# Mus musculus Alpha-ketoglutarate-dependent dioxygenase alkB homolog 3 (Alkbh3)

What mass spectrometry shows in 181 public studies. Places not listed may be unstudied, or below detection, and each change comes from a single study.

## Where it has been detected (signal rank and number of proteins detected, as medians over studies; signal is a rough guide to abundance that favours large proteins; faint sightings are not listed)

soleus muscle: #1800 of 4800 (5 studies, 1500 to 2500)
muscle stem cells: #2300 of 6900 (1 study)
B16-F10 cells: #2400 of 7400 (1 study)
skeletal muscle: #1800 of 3600 (11 studies, middle half 1500 to 2000)
muscle-tendon junction: #1700 of 3400 (1 study)
quadriceps muscle: #2000 of 4200 (2 studies, 1500 to 2500)
colon: #2700 of 7500 (3 studies, 1400 to 4800)
C2C12 cells: #2800 of 7200 (1 study)
dorsal root ganglion: #3100 of 8800 (2 studies, 2100 to 4000)
muscle: #1900 of 3500 (1 study)
rectus femoris muscle: #1700 of 2700 (1 study)
sciatic nerve: #2700 of 6700 (4 studies, 2600 to 3800)
left ventricle: #2400 of 4900 (4 studies, 2200 to 2900)
glomerulus: #2700 of 6200 (2 studies, 2400 to 3000)
lung fibroblasts: #2900 of 7100 (1 study)
intestinal crypts: #2200 of 4100 (1 study)
gastrocnemius muscle: #2300 of 4100 (3 studies, 2200 to 2500)
gonadal white adipocytes: #3100 of 7600 (1 study)
immortalized bone marrow-derived macrophages: #2900 of 6300 (1 study)
skin fibroblasts: #2700 of 5400 (1 study)
right ventricle: #2600 of 4900 (3 studies, 2300 to 3300)
RAW264.7 cells: #3000 of 6200 (1 study)
small intestine: #2700 of 5200 (1 study)
NSC-34 cells: #3100 of 6300 (1 study)
heart left ventricle: #2700 of 4600 (2 studies, 2500 to 2900)
epididymal white adipose tissue: #3300 of 6700 (2 studies, 3100 to 3400)
diaphragm: #3100 of 6100 (1 study)
T cells: #3300 of 6800 (2 studies, 2600 to 4000)
CLU177 cells: #2600 of 4100 (1 study)
heart: #2700 of 4600 (13 studies, middle half 2300 to 3100)
B16 cells: #3000 of 5600 (1 study)
brown adipose tissue: #3300 of 6100 (3 studies, 2800 to 4000)
subcutaneous white adipose tissue: #3500 of 6900 (2 studies, 3200 to 3900)
pancreas: #3700 of 7400 (2 studies, 3600 to 3700)
C2C12 myotubes: #3100 of 5300 (2 studies, 1600 to 4700)
liver: #3400 of 6400 (31 studies, middle half 2700 to 3900)
adipose tissue: #3500 of 6500 (1 study)
gonadal adipose tissue: #3500 of 6400 (1 study)
visceral adipose tissue: #4100 of 8700 (1 study)
CGR8 cells: #3400 of 6000 (1 study)
cancer-associated fibroblasts: #3300 of 5500 (1 study)
subcutaneous adipose tissue: #4100 of 8700 (1 study)
microglia: #3800 of 7000 (3 studies, 3600 to 4200)
IMG microglial cells: #4100 of 8100 (1 study)
MEF cells: #3200 of 5100 (1 study)
Ba/F3 cells: #3300 of 5300 (2 studies, 3100 to 3500)
BV-2 cells: #3600 of 6200 (3 studies, 2600 to 3800)
round spermatids: #3900 of 7000 (1 study)
peritoneal macrophages: #3900 of 6800 (1 study)
leukemia stem cells: #3700 of 6100 (2 studies, 2100 to 5300)
small cell lung cancer cells: #3600 of 5700 (1 study)
CD4+ T cells: #3900 of 6700 (4 studies, 2200 to 4600)
fibroblasts: #4200 of 7900 (1 study)
glomeruli: #4700 of 9700 (1 study)
embryonic fibroblasts: #4000 of 6900 (7 studies, 3400 to 5200)
mast cells: #3900 of 6600 (1 study)
E0771 cells: #3800 of 6000 (1 study)
cortical astrocytes: #4000 of 6500 (1 study)
CD8+ T cells: #4100 of 6900 (8 studies, middle half 4000 to 4500)
cultured microglia: #4100 of 7000 (1 study)
thoracic aorta: #4400 of 7900 (1 study)
cardiac outflow tract: #3900 of 6200 (1 study)
activated B cells: #4400 of 7800 (2 studies, 4300 to 4500)
intestine: #4400 of 7800 (2 studies, 4100 to 4700)
spleen: #4500 of 8200 (6 studies, 3100 to 4800)
NIH-3T3 cells: #4100 of 6800 (1 study)
cytotoxic T cells: #4100 of 6800 (3 studies, 3800 to 4400)
blood myeloid cells: #3900 of 6000 (1 study)
LM3 cells: #3800 of 5800 (1 study)
primary myoblasts: #3900 of 6000 (1 study)
LLC cells: #3800 of 5500 (1 study)
large intestine: #4400 of 7300 (1 study)
J774A.1 cells: #4000 of 5900 (1 study)
lung: #4700 of 8400 (3 studies, 4200 to 6000)
kidney: #4200 of 6600 (9 studies, middle half 4100 to 4700)
embryonic stem cells: #4400 of 7200 (1 study)
pancreatic cancer cells: #4400 of 7100 (1 study)
thymus: #4700 of 8000 (1 study)
bone marrow-derived macrophages: #4200 of 6200 (5 studies, 3000 to 5300)
Neuro-2a cells: #4600 of 7200 (2 studies, 4200 to 5100)
hepatoma cells: #5100 of 8600 (1 study)
hepatocytes: #4800 of 7700 (2 studies, 4500 to 5200)
kidney glomerulus: #5200 of 8800 (1 study)
podocytes: #4800 of 7400 (1 study)
brain endothelial cells: #4700 of 7200 (1 study)
stomach: #4900 of 7700 (3 studies, 3800 to 5200)
pluripotent stem cells: #4800 of 7000 (1 study)
colon epithelial cells: #4800 of 6800 (1 study)
neuroblastoma tumor: #5400 of 8200 (2 studies, 4200 to 6600)
blood progenitor cells: #5500 of 8300 (1 study)
Hepa 1-6 cells: #5400 of 7800 (1 study)
MIN6 cells: #5800 of 8300 (1 study)
testis: #6300 of 9500 (2 studies, 5500 to 7100)
brain: #6400 of 9400 (1 study)

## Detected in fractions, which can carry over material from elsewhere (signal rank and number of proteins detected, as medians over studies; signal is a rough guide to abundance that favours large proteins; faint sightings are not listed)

bone marrow, cytoplasm: #240 of 7300 (1 study)

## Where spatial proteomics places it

cytoplasm: liver

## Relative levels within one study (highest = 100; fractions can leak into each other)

left ventricle 100, right ventricle 70, right atrium 49, left atrium 42
BV-2 cells 100, microglia 40, cultured microglia 25
skeletal muscle 100, heart 84, small intestine 58, gonadal adipose tissue 49, down to spleen 26
dorsal root ganglion 100, dorsal spinal cord 97, sciatic nerve 63, paw skin 24

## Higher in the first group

anti-IgM + anti-CD40 + IL-4 (40 h) vs naive [B cells purified from lymph nodes of adult C57BL/6 mice]: 1.6x (n=3)
Usp30 knockout vs wild type, both restimulated with anti-CD3 for 4.5 h plus cycloheximide [in vitro activated cytotoxic T lymphocytes from mouse, maintained in IL-2]: 2x (n=4)
young plasma sEV injection vs PBS injection [kidney of 21-month-old male C57BL/6J mice]: 1.4x (n=4)
valinomycin vs vehicle [mouse NIH-3T3 fibroblasts]: quantified only in Valinomycin (n=3)
BB94 vs DMSO [conditioned medium of cultured pancreatic cancer cells derived from KPCP mouse tumors]: quantified only in BB94 (n=3)
chronic hypoxia vs standard chow diet (normoxia) [right ventricle of adult mice]: 1.8x (n=4)
cold (5 °C) vs thermoneutral (30 °C), 3 weeks [subcutaneous white adipose tissue of male C57BL/6J mice]: 1.8x (n=5)

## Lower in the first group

Compound 27 Elovl1 inhibitor (7 days) vs vehicle [membrane fraction of bone marrow cells from INR leukemic mice co-cultured with bone marrow endothelial cells]: 2.8x (n=3)
Zbed6 knockout vs wild type [C2C12 mouse myoblast cells]: 1.5x
CD3/CD28 activation for 48 h vs non-stimulated, empty vector [primary CD4+ T cells from mice transduced with an empty vector]: 1.6x (n=4)
Ant2 knockout vs wild type [CD8 T cells from spleen of mice]: quantified only in Wild type (n=5)
CYLD-deficient vs wild-type, day 4 of reprogramming [mouse embryonic fibroblasts and early iPSC colonies during reprogramming with Yamanaka factors]: 2.9x (n=3)
valinomycin with oleic acid vs valinomycin alone [mouse NIH-3T3 fibroblasts]: quantified only in Valinomycin (n=3)

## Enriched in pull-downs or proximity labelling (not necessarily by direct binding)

astrocyte TurboID pull-down vs tdTomato control pull-down, both LPS-injected [streptavidin pull-downs of biotinylated proteins from cortex of adult mice with astrocyte-specific AAV expression]: quantified only in TurboID LPS (n=3)
Advillin-Cre TurboID vs Cre-negative control, both given biotin water [streptavidin pull-downs from L3-L5 dorsal root ganglia of adult mice fed biotin water]: quantified only in TurboID neurons (n=8)

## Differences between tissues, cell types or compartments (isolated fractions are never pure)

kidney vs liver, ZT4 [Mus musculus nuclear extract]: 2x higher (n=3)
left atrium vs left ventricle [heart tissue of mice]: 2.4x lower (n=3)
tendon vs central muscle [soleus muscle of mice, dissected into parts]: 3.2x lower (n=4)

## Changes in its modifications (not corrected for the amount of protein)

S28 phosphorylation (Q8K1E6): BCNU and auranofin (2 h) vs untreated, both stimulated with insulin [3T3-L1 adipocytes differentiated in culture from fibroblasts]: 1.7x lower (n=4)
S28 phosphorylation (Q8K1E6): insulin (100 nM, 10 min) vs no insulin, in dexamethasone-treated cells [mouse 3T3-L1 adipocytes differentiated in culture]: 2x higher (n=4)
S28 phosphorylation (Q8K1E6): chronic insulin vs untreated, both insulin-stimulated [mouse 3T3-L1 adipocytes differentiated in culture]: 1.9x higher (n=4)
S28 phosphorylation (Q8K1E6): dexamethasone vs untreated, both unstimulated [mouse 3T3-L1 adipocytes differentiated in culture]: 2.1x lower (n=4)
S28 phosphorylation (Q8K1E6): Ybx1 shRNA knockdown vs non-targeting shRNA [mouse Ba/F3 pro-B cells expressing JAK2 V617F]: 1.6x higher (n=4)
S28 phosphorylation (Q8K1E6): TrkC D240A;D242A knock-in vs wild type [cortex of 4-6 week-old mice]: 1.5x higher (n=4)
S28 phosphorylation (Q8K1E6): ErbB2 knock-in with ERRα knockout vs wild type [hearts of 15-week-old male FVB mice]: 3.6x higher (n=5)
S28 phosphorylation (Q8K1E6): enalapril and metoprolol vs saline, in sham-operated mice [left ventricle tissue of adult mice]: 4.7x higher (n=6)
S28 phosphorylation (Q8K1E6): high KCl (56 mM, 5 min) vs low KCl (5.6 mM, 5 min) [cultured hippocampal neurons from mouse embryos (DIV21)]: 2.1x lower (n=4)
S28 phosphorylation (Q8K1E6): compound 258 (2 h) vs vehicle (2 h) [muscle bundles of mice]: 2.5x lower (n=5)
S28 phosphorylation (Q8K1E6): compound 258 (30 min) vs vehicle (30 min) [muscle bundles of mice]: 2.6x lower (n=5)
S28 phosphorylation (Q8K1E6): day 3 vs day 1 after plating, Erk1 R84H [mouse NIH3T3 cell clones stably expressing human Erk1]: 15x lower (n=3)
S28 phosphorylation (Q8K1E6): day 3 vs day 1 after plating, Erk1 R84S [mouse NIH3T3 cell clones stably expressing human Erk1]: 4x lower (n=3)
S28 phosphorylation (Q8K1E6): BVD-523 vs no inhibitor, Erk1 R84S, day 3 [mouse NIH3T3 cell clones stably expressing human Erk1]: 4.9x lower (n=3)
Y127 phosphotyrosine (Q8K1E6): Fgfr2 lacking exon 18 vs full-length Fgfr2 [mouse NMuMG mammary epithelial cells stably expressing the indicated construct]: 2.2x higher (n=3)